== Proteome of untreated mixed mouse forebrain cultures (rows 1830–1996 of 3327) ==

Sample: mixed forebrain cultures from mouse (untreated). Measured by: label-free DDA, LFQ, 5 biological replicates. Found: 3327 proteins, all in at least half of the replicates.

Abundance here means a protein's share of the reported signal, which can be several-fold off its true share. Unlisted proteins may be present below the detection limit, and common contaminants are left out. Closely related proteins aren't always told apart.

rank	gene	protein	amount (ppm)	seen in
1830	Micu3	Calcium uptake protein 3, mitochondrial	44	5/5
1831	Rab33b	Ras-related protein Rab-33B	44	5/5
1832	Hnrnph3	Heterogeneous nuclear ribonucleoprotein H3	44	5/5
1833	Msi2	RNA-binding protein Musashi homolog 2	44	5/5
1834	Psmd5	26S proteasome non-ATPase regulatory subunit 5	44	5/5
1835	Eif2s2	Eukaryotic translation initiation factor 2 subunit 2	44	5/5
1836	Shtn1	Shootin-1	44	5/5
1837	Ttc7b	Tetratricopeptide repeat protein 7B	44	5/5
1838	Appl1	DCC-interacting protein 13-alpha	44	5/5
1839	Rab11fip5	Rab11 family-interacting protein 5	44	5/5
1840	Timm8b	Mitochondrial import inner membrane translocase subunit Tim8 B	44	4/5
1841	Sf3a1	Splicing factor 3A subunit 1	44	5/5
1842	Gabarapl2	Gamma-aminobutyric acid receptor-associated protein-like 2	44	4/5
1843	Ccdc88a	Girdin	44	5/5
1844	Ahnak	AHNAK nucleoprotein	44	5/5
1845	Sema7a	Semaphorin-7A	44	5/5
1846	Mrpl53	Large ribosomal subunit protein mL53	44	5/5
1847	Mrpl19	Large ribosomal subunit protein bL19m	44	5/5
1848	Pycr1	Pyrroline-5-carboxylate reductase 1, mitochondrial	44	5/5
1849	Thrap3	Thyroid hormone receptor-associated protein 3	44	5/5
1850	Tpm4	Tropomyosin alpha-4 chain	44	5/5
1851	Oga	Protein O-GlcNAcase	44	5/5
1852	Mpv17	Mitochondrial inner membrane protein Mpv17	44	5/5
1853	Sgpl1	Sphingosine-1-phosphate lyase 1	43	5/5
1854	Mtmr9	Myotubularin-related protein 9	43	5/5
1855	Scn1b	Sodium channel regulatory subunit beta-1	43	5/5
1856	Rgma	Repulsive guidance molecule A	43	5/5
1857	Prkra	Interferon-inducible double-stranded RNA-dependent protein kinase activator A	43	5/5
1858	Pgrmc2	Membrane-associated progesterone receptor component 2	43	5/5
1859	RO60	RNA-binding protein Ro60	43	5/5
1860	Purb	Transcriptional regulator protein Pur-beta	43	5/5
1861	Rdh11	Retinol dehydrogenase 11	43	5/5
1862	Vbp1	Prefoldin subunit 3	43	5/5
1863	Fundc2	FUN14 domain-containing protein 2	43	4/5
1864	Usp7	Ubiquitin carboxyl-terminal hydrolase 7	43	5/5
1865	Trnt1	CCA tRNA nucleotidyltransferase 1, mitochondrial	43	5/5
1866	Prpsap2	Phosphoribosyl pyrophosphate synthase-associated protein 2	43	5/5
1867	Slc30a3	Probable proton-coupled zinc antiporter SLC30A3	43	5/5
1868	Mical3	[F-actin]-monooxygenase MICAL3	43	5/5
1869	Igsf21	Immunoglobulin superfamily member 21	43	5/5
1870	Psme1	Proteasome activator complex subunit 1	43	5/5
1871	Mtfp1	Mitochondrial fission process protein 1	43	5/5
1872	Gsto1	Glutathione S-transferase omega-1	43	5/5
1873	Akr1b7	Aldo-keto reductase family 1 member B7	43	4/5
1874	Exoc5	Exocyst complex component 5	43	5/5
1875	Trappc3	Trafficking protein particle complex subunit 3	42	5/5
1876	Synpo	Synaptopodin	42	5/5
1877	Pdap1	28 kDa heat- and acid-stable phosphoprotein	42	5/5
1878	Strn3	Striatin-3	42	5/5
1879	Tbcb	Tubulin-folding cofactor B	42	5/5
1880	Wnk2	Serine/threonine-protein kinase WNK2	42	5/5
1881	Ndufv3	NADH dehydrogenase [ubiquinone] flavoprotein 3, mitochondrial	42	5/5
1882	Fubp3	Far upstream element (FUSE) binding protein 3	42	5/5
1883	Gldc	Glycine dehydrogenase (decarboxylating), mitochondrial	42	5/5
1884	Rbm39	RNA-binding protein 39	42	5/5
1885	Usp14	Ubiquitin carboxyl-terminal hydrolase 14	42	5/5
1886	Adss2	Adenylosuccinate synthetase isozyme 2	42	5/5
1887	Slc4a7	Sodium bicarbonate cotransporter 3	42	5/5
1888	Kpna3	Importin subunit alpha-4	42	5/5
1889	Armc10	Armadillo repeat-containing protein 10	42	5/5
1890	Gabrg2	Gamma-aminobutyric acid receptor subunit gamma-2	42	5/5
1891	Plcl2	Inactive phospholipase C-like protein 2	42	5/5
1892	Smu1	WD40 repeat-containing protein SMU1	42	5/5
1893	Spcs1	Signal peptidase complex subunit 1	42	5/5
1894	Cenpv	Centromere protein V	41	5/5
1895	Tppp3	Tubulin polymerization-promoting protein family member 3	41	5/5
1896	Scg2	Secretogranin-2	41	5/5
1897	Gabbr1	Gamma-aminobutyric acid type B receptor subunit 1	41	5/5
1898	Dynlt1	Dynein light chain Tctex-type 1	41	4/5
1899	Mrps10	Small ribosomal subunit protein uS10m	41	5/5
1900	Casp3	Caspase-3	41	5/5
1901	Cdc42se2	CDC42 small effector protein 2	41	5/5
1902	Slc6a9	Sodium- and chloride-dependent glycine transporter 1	41	5/5
1903	Rab3gap1	Rab3 GTPase-activating protein catalytic subunit	41	5/5
1904	Zyg11b	Protein zyg-11 homolog B	41	5/5
1905	Mpp1	55 kDa erythrocyte membrane protein	41	5/5
1906	Gng7	Guanine nucleotide-binding protein G(I)/G(S)/G(O) subunit gamma-7	41	4/5
1907	Gnai1	Guanine nucleotide-binding protein G(i) subunit alpha-1	41	5/5
1908	Tbl2	Transducin beta-like protein 2	41	5/5
1909	Kpna6	Importin subunit alpha-7	41	5/5
1910	Marchf5	E3 ubiquitin-protein ligase MARCHF5	41	5/5
1911	Kcnma1	Calcium-activated potassium channel subunit alpha-1	41	5/5
1912	Kif3b	Kinesin-like protein KIF3B	41	5/5
1913	Cacna2d2	Voltage-dependent calcium channel subunit alpha-2/delta-2	41	5/5
1914	Prkar1b	cAMP-dependent protein kinase type I-beta regulatory subunit	41	5/5
1915	Stum	Protein stum homolog	41	5/5
1916	Csnk1d	Casein kinase I isoform delta	41	5/5
1917	Slc2a13	Proton myo-inositol cotransporter	40	5/5
1918	Rtn4ip1	NAD(P)H oxidoreductase RTN4IP1, mitochondrial	40	5/5
1919	Sec63	Translocation protein SEC63 homolog	40	5/5
1920	Gpx4	Phospholipid hydroperoxide glutathione peroxidase GPX4	40	5/5
1921	Acsf3	Malonate--CoA ligase ACSF3, mitochondrial	40	5/5
1922	Extl2	Exostosin-like 2	40	4/5
1923	Fkbp3	Peptidyl-prolyl cis-trans isomerase FKBP3	40	5/5
1924	Ubap2l	Ubiquitin-associated protein 2-like	40	5/5
1925	Ttll12	Tubulin--tyrosine ligase-like protein 12	40	5/5
1926	Epha4	Ephrin type-A receptor 4	40	5/5
1927	Reep1	Receptor expression-enhancing protein 1	40	5/5
1928	Gabbr2	Gamma-aminobutyric acid type B receptor subunit 2	40	5/5
1929	Wdr13	WD repeat-containing protein 13	40	5/5
1930	Slc1a1	Excitatory amino acid transporter 3	40	5/5
1931	Idi1	Isopentenyl-diphosphate Delta-isomerase 1	40	4/5
1932	Sort1	Sortilin	40	5/5
1933	Arfgap1	ADP-ribosylation factor GTPase-activating protein 1	40	5/5
1934	Nfs1	Cysteine desulfurase	40	5/5
1935	Prxl2b	Prostamide/prostaglandin F synthase	40	5/5
1936	Acot11	Acyl-coenzyme A thioesterase 11	40	5/5
1937	Rpl32	Large ribosomal subunit protein eL32	40	5/5
1938	Vps16	Vacuolar protein sorting-associated protein 16 homolog	40	5/5
1939	Yme1l1	ATP-dependent zinc metalloprotease YME1L1	40	5/5
1940	Snrnp40	U5 small nuclear ribonucleoprotein 40 kDa protein	40	5/5
1941	Gipc1	PDZ domain-containing protein GIPC1	40	5/5
1942	Impdh2	Inosine-5'-monophosphate dehydrogenase 2	40	5/5
1943	Ogfr	Opioid growth factor receptor	40	5/5
1944	Itm2b	Integral membrane protein 2B	39	5/5
1945	Ptpn1	Tyrosine-protein phosphatase non-receptor type 1	39	5/5
1946	Qki	KH domain-containing RNA-binding protein QKI	39	5/5
1947	Sdhd	Succinate dehydrogenase [ubiquinone] cytochrome b small subunit, mitochondrial	39	4/5
1948	Ctsa	Lysosomal protective protein	39	4/5
1949	Far1	Fatty acyl-CoA reductase 1	39	5/5
1950	Ephb2	Ephrin type-B receptor 2	39	5/5
1951	Slc22a23	Solute carrier family 22 member 23	39	5/5
1952	Dip2c	Disco interacting protein 2 homolog C	39	5/5
1953	Rpl34	Large ribosomal subunit protein eL34	39	5/5
1954	Slc7a8	Large neutral amino acids transporter small subunit 2	39	5/5
1955	P4ha1	Prolyl 4-hydroxylase subunit alpha-1	39	4/5
1956	Grm7	Metabotropic glutamate receptor 7	39	5/5
1957	Arfip2	Arfaptin-2	39	5/5
1958	Mmab	Corrinoid adenosyltransferase MMAB	39	5/5
1959	Agap1	Arf-GAP with GTPase, ANK repeat and PH domain-containing protein 1	39	5/5
1960	Exoc7	Exocyst complex component 7	39	5/5
1961	Tecpr1	Tectonin beta-propeller repeat-containing protein 1	39	5/5
1962	Vps33a	Vacuolar protein sorting-associated protein 33A	39	5/5
1963	Mrpl46	Large ribosomal subunit protein mL46	39	5/5
1964	Ermp1	Endoplasmic reticulum metallopeptidase 1	39	5/5
1965	Arhgap44	Rho GTPase-activating protein 44	38	5/5
1966	Stmn2	Stathmin-2	38	5/5
1967	Lypla2	Acyl-protein thioesterase 2	38	5/5
1968	Rab3gap2	Rab3 GTPase-activating protein non-catalytic subunit	38	5/5
1969	Pex19	Peroxisomal biogenesis factor 19	38	5/5
1970	Camsap1	Calmodulin-regulated spectrin-associated protein 1	38	5/5
1971	Synj2bp	Synaptojanin-2-binding protein	38	5/5
1972	Slc9a1	Sodium/hydrogen exchanger 1	38	5/5
1973	Actn2	Alpha-actinin-2	38	5/5
1974	Itfg1	T-cell immunomodulatory protein	38	5/5
1975	Snx30	Sorting nexin-30	38	5/5
1976	Cst3	Cystatin-C	38	5/5
1977	Gcat	2-amino-3-ketobutyrate coenzyme A ligase, mitochondrial	38	5/5
1978	Mipep	Mitochondrial intermediate peptidase	38	5/5
1979	Gnpda1	Glucosamine-6-phosphate deaminase 1	38	5/5
1980	Psma1	Proteasome subunit alpha type-1	38	5/5
1981	Itpr2	Inositol 1,4,5-trisphosphate-gated calcium channel ITPR2	38	5/5
1982	Kcna1	Potassium voltage-gated channel subfamily A member 1	38	5/5
1983	Slmap	Sarcolemmal membrane-associated protein	38	5/5
1984	Nars2	Asparaginyl-tRNA synthetase	38	4/5
1985	Mrpl38	Large ribosomal subunit protein mL38	38	5/5
1986	Pfdn1	Prefoldin subunit 1	38	5/5
1987	Lars2	Probable leucine--tRNA ligase, mitochondrial	38	5/5
1988	Sec61b	Protein transport protein Sec61 subunit beta	38	5/5
1989	Ranbp6	Ran-binding protein 6	37	5/5
1990	Rasa1	Ras GTPase-activating protein 1	37	5/5
1991	Vps28	Vacuolar protein sorting-associated protein 28 homolog	37	5/5
1992	Phyhip	Phytanoyl-CoA hydroxylase-interacting protein	37	5/5
1993	Shank3	SH3 and multiple ankyrin repeat domains protein 3	37	5/5
1994	Trim32	E3 ubiquitin-protein ligase TRIM32	37	5/5
1995	Dync1i1	Cytoplasmic dynein 1 intermediate chain 1	37	5/5
1996	Arcn1	Coatomer subunit delta	37	5/5